Homo sapiens LBP Lipopolysaccharide-binding protein [P18428]

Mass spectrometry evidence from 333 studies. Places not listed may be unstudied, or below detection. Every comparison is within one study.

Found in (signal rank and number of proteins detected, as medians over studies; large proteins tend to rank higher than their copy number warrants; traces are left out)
aortic valve: no. 150 of 3800 (1 study)
sonicate fluid: no. 160 of 2700 (1 study)
surgical drain fluid: no. 130 of 1700 (1 study)
bile: no. 150 of 2000 (2 studies, 83 to 210)
carotid artery: no. 110 of 1200 (2 studies, 45 to 180)
femoral artery: no. 240 of 3600 (1 study)
mural thrombus: no. 170 of 1700 (1 study)
drain fluid: no. 180 of 1500 (1 study)
liver perfusate: no. 62 of 170 (1 study)
thoracic aorta: no. 480 of 6800 (1 study)
exhaled breath condensate: no. 98 of 270 (1 study)
follicular fluid: no. 150 of 590 (2 studies, 100 to 200)
kidney perfusate: no. 110 of 310 (1 study)
ovary: no. 320 of 2300 (1 study)
infrarenal aorta: no. 330 of 2300 (1 study)
blood plasma (Homo sapiens with Severe acute respiratory syndrome coronavirus 2): no. 120 of 290 (1 study)
synovial fluid: no. 130 of 310 (3 studies, 120 to 130)
blood serum: no. 140 of 380 (24 studies, middle half 110 to 160)
articular cartilage: no. 460 of 3800 (2 studies, 290 to 620)
cerebrospinal fluid (Homo sapiens with Streptococcus pneumoniae): no. 100 of 160 (1 study)
blood plasma: no. 160 of 360 (57 studies, middle half 120 to 180)
amniotic fluid: no. 350 of 1700 (2 studies, 260 to 450)
mitral valve: no. 370 of 1900 (2 studies, 260 to 490)
olfactory mucosa: no. 500 of 3300 (1 study)
carotid atherosclerotic plaque: no. 520 of 3000 (2 studies, 230 to 820)
right ventricle myocardium: no. 520 of 2600 (1 study)
intervertebral disc (Homo sapiens with Mycobacterium tuberculosis): no. 390 of 1400 (1 study)
pleura: no. 810 of 5500 (1 study)
trigeminal ganglion: no. 540 of 2300 (1 study)
wound fluid: no. 310 of 750 (1 study)
meninges: no. 590 of 2800 (2 studies, 560 to 630)
naive T cells: no. 860 of 5400 (1 study)
vitreous humor: no. 320 of 610 (2 studies, 280 to 360)
intervertebral disc: no. 510 of 1400 (1 study)
cerebrospinal fluid: no. 420 of 930 (18 studies, middle half 350 to 600)
abdominal aorta: no. 340 of 600 (1 study)
liver metastasis: no. 1200 of 7000 (1 study)
heart: no. 820 of 3100 (4 studies, 240 to 1400)
aqueous humor: no. 460 of 940 (4 studies, 160 to 520)
metastatic pancreatic ductal adenocarcinoma tumor: no. 1300 of 7000 (1 study)
ovarian carcinoma: no. 1100 of 4400 (1 study)
kidney cortex: no. 1100 of 4600 (2 studies)
arterial media: no. 450 of 670 (1 study)
appendix: no. 790 of 2000 (1 study)
breast: no. 920 of 2600 (5 studies, 640 to 3600)
lung: no. 1400 of 5800 (5 studies, 770 to 4300)
seminal vesicle: no. 800 of 1800 (1 study)
bronchoalveolar lavage fluid: no. 800 of 1800 (3 studies, 490 to 1700)
bile duct: no. 1300 of 4600 (1 study)
heart left ventricle: no. 1300 of 4300 (4 studies, 810 to 2100)
left ventricle: no. 1500 of 5000 (5 studies, 1100 to 3000)
pancreatic tumor stroma: no. 910 of 1900 (1 study)
right atrial appendage: no. 1300 of 3900 (1 study)
left ventricle myocardium: no. 1100 of 2700 (2 studies, 320 to 1900)
urine: no. 1000 of 2100 (4 studies, 660 to 1500)
outer annulus fibrosus: no. 860 of 1500 (1 study)
tear fluid: no. 1300 of 3200 (2 studies, 830 to 1700)
uterine fluid: no. 1200 of 2400 (1 study)
kidney: no. 1500 of 3800 (4 studies, 890 to 1900)
tonsil: no. 1100 of 2200 (1 study)
sputum: no. 960 of 1500 (2 studies, 260 to 1700)
muscle-tendon tissue: no. 1400 of 3000 (1 study)
thyroid: no. 1200 of 2200 (1 study)
skin: no. 1500 of 3600 (8 studies, middle half 1300 to 1800)
blood: no. 1200 of 2200 (2 studies, 330 to 2100)
visceral adipose tissue: no. 1300 of 2400 (2 studies, 1100 to 1500)
blood platelets: no. 1400 of 3000 (2 studies, 790 to 2100)
skull: no. 1700 of 4200 (2 studies, 790 to 2600)
gingival crevicular fluid (Homo sapiens with microbial community): no. 1300 of 2500 (1 study)
subcutaneous adipose tissue: no. 1900 of 4800 (2 studies, 1700 to 2000)
occipital artery: no. 1800 of 4200 (1 study)
hepatocyte spheroids: no. 1600 of 3400 (2 studies, 1500 to 1700)
thyroid gland: no. 1800 of 4100 (2 studies, 1400 to 2100)
thrombus: no. 1300 of 2300 (1 study)
urinary bladder: no. 1500 of 3100 (2 studies, 940 to 2200)
adrenal gland: no. 2200 of 6300 (3 studies, 1100 to 3000)
kidney tubulointerstitium: no. 2300 of 6800 (1 study)
anus: no. 1500 of 2600 (1 study)
hepatocytes: no. 2100 of 5100 (1 study)
pancreatic stroma: no. 2200 of 5300 (1 study)
left atrium: no. 2200 of 5300 (1 study)
pancreatic tumor: no. 2700 of 8200 (2 studies, 2400 to 3000)
left atrial appendage: no. 1400 of 2200 (1 study)
primary hepatocytes: no. 2200 of 5400 (2 studies, 1700 to 2600)
ovarian tumor: no. 2600 of 7300 (3 studies, 2300 to 3000)
monocytes: no. 1700 of 3000 (1 study)
temporal artery: no. 2000 of 4200 (1 study)
adrenal medulla: no. 1500 of 2400 (1 study)
breast tumor: no. 2000 of 4100 (3 studies, 1500 to 3100)
lung tumor: no. 2500 of 6600 (3 studies, 2400 to 4600)
liver: no. 2200 of 4800 (18 studies, middle half 1600 to 2800)
pancreas: no. 2600 of 6400 (2 studies, 2000 to 3200)
liver spheroids: no. 2500 of 5900 (1 study)
colon: no. 2000 of 3500 (4 studies, 660 to 2800)
skull bone marrow: no. 2200 of 4300 (1 study)
nasal mucosa: no. 2100 of 4000 (1 study)
colon mucosa: no. 2400 of 4900 (1 study)
right atrium: no. 2700 of 5300 (1 study)
skeletal muscle: no. 2600 of 5100 (1 study)
paraganglioma: no. 2200 of 3500 (1 study)
melanoma: no. 2900 of 6100 (2 studies, 2400 to 3400)
head and neck squamous cell carcinoma tumor: no. 3600 of 9200 (1 study)
myocardium: no. 2000 of 2800 (1 study)
synovial membrane: no. 3300 of 7000 (1 study)
oral squamous cell carcinoma: no. 2700 of 4600 (1 study)
esophagus: no. 3100 of 5900 (2 studies, 2300 to 4000)
interventricular septum: no. 3100 of 5400 (1 study)
colorectal tumor: no. 3400 of 6100 (3 studies, 2100 to 3700)
peripheral blood mononuclear cells: no. 3600 of 6600 (1 study)
exocrine pancreas parenchyma: no. 3400 of 5900 (1 study)
white matter: no. 3700 of 6900 (1 study)
exocrine pancreas: no. 3800 of 6700 (1 study)
pelvis: no. 3500 of 5400 (1 study)
vertebra: no. 3600 of 5700 (1 study)
jejunal mucosa: no. 3800 of 6400 (1 study)
brain: no. 4200 of 6300 (1 study)
pancreatic islets: no. 4500 of 6900 (1 study)

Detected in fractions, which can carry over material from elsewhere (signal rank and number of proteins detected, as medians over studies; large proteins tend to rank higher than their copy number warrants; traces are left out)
ascites, extracellular vesicles: no. 48 of 1600 (2 studies, 43 to 52)
HepaRG cells, culture medium: no. 50 of 260 (1 study)
blood plasma, extracellular vesicles: no. 110 of 940 (8 studies, middle half 61 to 200)
pericardial fluid, depleted of abundant proteins: no. 68 of 380 (1 study)
blood plasma, bead-enriched proteins: no. 68 of 240 (1 study)
blood plasma, extracellular vesicles (Homo sapiens with Leishmania infantum): no. 80 of 300 (1 study)
blood plasma, depleted of abundant proteins (Homo sapiens with Salmonella enterica): no. 88 of 350 (1 study)
blood plasma, depleted of abundant proteins: no. 150 of 850 (16 studies, middle half 110 to 180)
cerebrospinal fluid, extracellular vesicles: no. 190 of 1300 (1 study)
blood serum, depleted of abundant proteins: no. 140 of 600 (8 studies, middle half 81 to 150)
amniotic fluid, extracellular vesicles: no. 400 of 3400 (3 studies, 300 to 450)
iPSC-derived cardiomyocytes, culture medium: no. 320 of 1500 (1 study)
blood, depleted of abundant proteins: no. 290 of 1100 (1 study)
cerebrospinal fluid, bead-enriched fraction: no. 430 of 1500 (1 study)
aorta, whole extract: no. 510 of 2000 (1 study)
engineered vascular tissue, ECM-enriched extract (guanidine): no. 1900 of 7800 (1 study)

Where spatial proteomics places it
nucleus (UniProt gives secreted and cytoplasmic granule membrane): NCI-H2009 cells

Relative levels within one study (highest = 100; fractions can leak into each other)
hepatocytes 100, Kupffer cells 17
fractions of blood plasma: extracellular vesicles 100, whole 39, depleted of abundant proteins 28

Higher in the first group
term vs second trimester gestation, in extracellular vesicles isolated from human amniotic fluid: 2.6x (n=6)
severe calcific aortic stenosis vs non-stenotic controls, in aortic valve tissue from human patients: 1.9x (n=9)
biliary atresia vs healthy controls, in blood plasma of infants: 2x (n=9)
acute-phase COVID-19 vs recovery phase, in blood plasma proteins enriched on silica beads from COVID-19 patients: 2.7x (n=16)
COVID-19 pneumonia vs healthy donors, in Top14 abundant-protein-depleted blood plasma from adult humans: 5x (n=10)
bacterial infection vs viral infection, in blood plasma of children, depleted of 12 abundant proteins: 3.2x (n=38)
clinical malaria vs asymptomatic in October, in blood plasma depleted of abundant proteins from children living in a malaria-endemic area with seasonal transmission: 3.6x (n=4)
MIS-C acute stage vs febrile viral infection, in blood plasma of children: 3.2x (n=16)
rare dermatological genetic disease patients vs control patients, in blood plasma from adult human patients with a rare dermatological genetic disease vs blood plasma from adult human control patients: 1.8x (n=5)
wild-type toxigenic S. Typhi infection at diagnosis vs baseline before infection, in immunodepleted blood plasma of adult volunteers in a typhoid challenge study: 2.8x (n=10)
toxin-negative S. Typhi infection at diagnosis vs baseline before infection, in immunodepleted blood plasma of adult volunteers in a typhoid challenge study: 4.1x (n=10)
severe vs mild COVID-19, in extracellular vesicles isolated from human blood plasma: 3.3x (n=8)
subacute spinal cord injury vs uninjured, in blood plasma of adult humans: 1.7x (n=15)
gastric carcinoma after surgery vs healthy controls, in low molecular weight protein fraction of human serum: 7.8x (n=13)
after surgery vs before surgery in gastric carcinoma patients, in low molecular weight protein fraction of human serum: 3.9x (n=13)
COVID-19 patients vs healthy controls, in high-abundance-protein-depleted serum from adult humans: 1.9x (n=7)
delivery vs third trimester of pregnancy, in serum from mothers in a mother-infant cohort: 1.9x (n=22)
first postoperative day vs before surgery, in serum of patients undergoing elective major surgery: 5.7x (n=20)
activated TB vs controls, in serum extracellular vesicles from healthy adult volunteers in a TB risk study: 2x (n=16)
prevalent TB vs controls, in serum extracellular vesicles from healthy adult volunteers in a TB risk study: 1.7x (n=16)
prevalent tuberculosis vs controls, in extracellular vesicles isolated from human serum: 1.7x (n=16)
tuberculosis at diagnosis vs controls, in extracellular vesicles isolated from human serum: 2x (n=16)
tuberculosis at diagnosis vs the same cases at baseline, in extracellular vesicles isolated from human serum: 1.6x (n=16)
ARDS vs healthy controls, in serum from human adults: 7.7x (n=5)
ventilator-associated pneumonia vs healthy controls, in serum from human adults: 6.9x (n=4)
active MSC-EV preparations vs platelet lysate EV control, in extracellular vesicles from conditioned medium of human bone marrow mesenchymal stromal cells vs extracellular vesicles prepared from unconditioned platelet lysate-supplemented culture medium: 1.7x (n=3)
Alzheimer's disease vs control, in human cerebrospinal fluid: 2.1x (n=15)
toxic epidermal necrolysis vs healthy skin, in pan-cytokeratin-positive keratinocytes laser-microdissected from FFPE skin biopsies of people: quantified only in TEN (n=5)
ATTR amyloidosis vs AL amyloidosis, in formalin-fixed paraffin-embedded endomyocardial biopsies from human heart: 2.8x (n=28)
two weeks vs one week in culture, untreated, in 3D spheroids of primary human hepatocytes: 2.5x (n=3)
serum-free substitute vs fetal bovine serum at seeding, 1 week culture, in 3D spheroids of primary human hepatocytes: 3.7x (n=4)
serum-free substitute vs fetal bovine serum at seeding, 2 weeks culture, in 3D spheroids of primary human hepatocytes: 1.8x (n=4)
serum-free substitute vs fetal bovine serum at seeding, 3 weeks culture, in 3D spheroids of primary human hepatocytes: 2.7x (n=4)
day 7 of differentiation vs day 0 iPSCs, in human Ff-I01 iPSCs differentiated into hepatocyte-like cells in 2D culture: 6.3x (n=3)
day 9 of differentiation vs day 0 iPSCs, in human Ff-I01 iPSCs differentiated into hepatocyte-like cells in 2D culture: 2.6x (n=3)
day 17 of differentiation vs day 0 iPSCs, in human Ff-I01 iPSCs differentiated into hepatocyte-like cells in 2D culture: 45x (n=2)
day 21 of differentiation vs day 0 iPSCs, in human Ff-I01 iPSCs differentiated into hepatocyte-like cells in 2D culture: 120x (n=3)
hepatocellular carcinoma tumor vs matched adjacent non-tumor tissue, in liver tissue of hepatocellular carcinoma patients: 2.6x (n=8)
hepatocellular carcinoma tumor vs adjacent non-tumorous liver, in immune cell-depleted cell pellets (tumor, hepatocyte and stromal cells) from liver tissue of patients with hepatocellular carcinoma: 1.6x (n=29)
severe alcohol-related hepatitis vs healthy liver, in RIPA-soluble protein fraction of human liver tissue: 2.5x (n=11)
palbociclib (7 days) vs DMSO, in serum-free culture medium of human MDA-MB-231 breast cancer cells: 1.7x (n=3)
elderly vs young adults, in platelet-rich plasma from healthy human volunteers, depleted of high-abundance proteins: 5.8x (n=6)
CKD stage 3 vs healthy controls, in urine of adult people: 15x (n=6)
CKD stage 5 vs healthy controls, in urine of adult people: 98x (n=6)
CKD stage 5 vs CKD stage 1, in urine of adult people: 28x (n=9)
recipients 4 weeks after transplantation vs donors before transplantation, in urine of people in living kidney transplantation: 4x (n=23)
recipients 1 year after transplantation vs donors before transplantation, in urine of people in living kidney transplantation: 2.7x (n=4)
reconditioning with whole blood vs decellularized, in tissue-engineered human veins: 2.9x (n=15)

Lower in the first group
HSL siRNA knockdown vs control GFP siRNA, in conditioned medium of human adipocytes differentiated in culture from adipose-derived stem cells: 2.3x (n=8)
adrenocortical tumour vs normal adrenal tissue, in adrenal gland tissue from children: 2x (n=32)
MIS-C fully recovered vs MIS-C acute stage, in blood plasma of children: 11x (n=8)
activated platelet-rich plasma vs platelet-poor plasma, in blood plasma fractions of elderly patients after depletion of abundant proteins: 1.7x (n=32)
3 months after liposomal amphotericin B treatment vs active disease before treatment, in plasma-derived extracellular vesicles from patients with visceral leishmaniasis: 2.4x (n=3, technical repeats)
third vs first blood sample during COVID-19 hospitalization, in serum of adults hospitalized with severe COVID-19: 1.7x (n=23)
4 months after COVID-19 vs acute phase, in serum from human adults depleted of abundant proteins: 4.2x (n=16)
3 months postpartum vs third trimester of pregnancy, in serum from mothers in a mother-infant cohort: 2.8x (n=22)
triple-negative breast tumor vs matched adjacent non-tumor tissue, in surgically resected breast tissue from patients with triple-negative breast cancer: 2x (n=9)
complicated lesion vs atheromatous plaque, in human carotid artery tissue: 6.5x (n=5)
5 µM tebufenpyrad (24 h) vs DMSO solvent control, in culture medium of differentiated human HepaRG cells: 4.9x (n=3)
10 µM tebufenpyrad (24 h) vs DMSO solvent control, in culture medium of differentiated human HepaRG cells: 28x (n=3)
10 µM tebufenpyrad vs DMSO solvent control, 8 h, in culture medium of differentiated human HepaRG cells: 4.4x (n=3)
10 µM tebufenpyrad vs DMSO solvent control, 24 h, in culture medium of differentiated human HepaRG cells: 14x (n=3)
HFrEF without right ventricular dysfunction vs non-failing donor hearts, in left ventricular myocardium of human hearts: 3.3x (n=10)
HFrEF with right ventricular dysfunction vs non-failing donor hearts, in left ventricular myocardium of human hearts: 2.9x (n=10)
IFN-γ (24 h) vs no IFN-γ, both with negative control siRNA, in human NCI-H1944 lung adenocarcinoma cells: 2.3x (n=3)
IFN-γ (48 h) vs no IFN-γ, both with negative control siRNA, in human NCI-H1944 lung adenocarcinoma cells: 3.7x (n=3)
IFN-γ (24 h) vs no IFN-γ, both with PTP4A1 siRNA, in human NCI-H1944 lung adenocarcinoma cells: 2x (n=3)
IFN-γ (48 h) vs no IFN-γ, both with PTP4A1 siRNA, in human NCI-H1944 lung adenocarcinoma cells: 2.6x (n=3)
interleukin-6 plus diclofenac vs interleukin-6 alone (6 h), in primary human hepatocytes in culture: 2.6x (n=3)
interleukin-6 plus acetaminophen vs interleukin-6 alone (6 h), in primary human hepatocytes in culture: 1.8x (n=3)
HFrEF without right ventricular dysfunction vs non-failing donor hearts, in right ventricular myocardium of human hearts: 3.6x (n=10)
HFrEF with right ventricular dysfunction vs non-failing donor hearts, in right ventricular myocardium of human hearts: 2.3x (n=10)

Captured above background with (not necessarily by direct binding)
OxPAPC liposome pull-down vs PAPC liposome pull-down, CHAPS eluate, in streptavidin-bead pull-downs from pooled human blood plasma: 2.1x (n=3)
OxPAPC liposome pull-down vs PAPC liposome pull-down, SDS eluate, in streptavidin-bead pull-downs from pooled human blood plasma: 2.7x (n=3)
guanidine-extracted ECM-enriched fraction vs tissue lysis buffer soluble fraction, in engineered vascular tissues (fibrin-based 3D hydrogels) from primary human aortic smooth muscle cells, deglycosylated: 12x (n=7)

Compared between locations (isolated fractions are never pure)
EV-rich SEC fraction vs bulk protein SEC fraction, in Homo sapiens ascites: 3.6x higher (n=12)
immune-enriched vs tumor-enriched cellular neighborhood, in archival FFPE triple-negative breast cancer tissue, laser-microdissected cellular neighborhoods: 2.3x higher (n=4)
extracellular vesicles vs input CSF, in Homo sapiens cerebrospinal fluid: 7.9x higher (n=2, technical repeats)
liver sinusoidal endothelial cells vs hepatocytes, in Homo sapiens: quantified only in Hepatocytes (n=3)
stroma vs tumor epithelium, in Homo sapiens: 6.1x higher (n=15)
subacromial bursa vs supraspinatus tendon, in Homo sapiens: 3.4x lower (n=7)